# Uncharacterized protein (EMG1) in Gallus gallus

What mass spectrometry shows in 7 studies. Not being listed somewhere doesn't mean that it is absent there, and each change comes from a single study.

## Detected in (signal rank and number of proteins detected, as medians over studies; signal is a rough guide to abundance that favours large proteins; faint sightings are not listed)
  chondrogenic micromass culture | rank 1500 of 5900 (1 study)
  DT40 cells | rank 2000 of 5100 (2 studies, 1600 to 2400)
  midbrain | rank 2300 of 5800 (1 study)
  bursa of Fabricius (Gallus gallus with Reticuloendotheliosis virus) | rank 2700 of 5600 (1 study)
  liver | rank 2700 of 5300 (1 study)

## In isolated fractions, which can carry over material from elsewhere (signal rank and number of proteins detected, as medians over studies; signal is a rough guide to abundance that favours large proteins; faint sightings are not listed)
  DT40 cells, chromatin | rank 1100 of 4200 (1 study)

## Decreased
  day 15 vs day 1 of chondrogenic culture, in chondrogenic micromass cultures from chicken embryonic limb bud chondroprogenitor cells: 2× (n=3)
  day 6 vs day 1 of chondrogenic culture, in chondrogenic micromass cultures from chicken embryonic limb bud chondroprogenitor cells: 2.2× (n=3)

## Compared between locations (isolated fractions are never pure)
  migrasomes (collagen) vs cell body, in Gallus gallus embryo cells: 1.4× lower (n=3)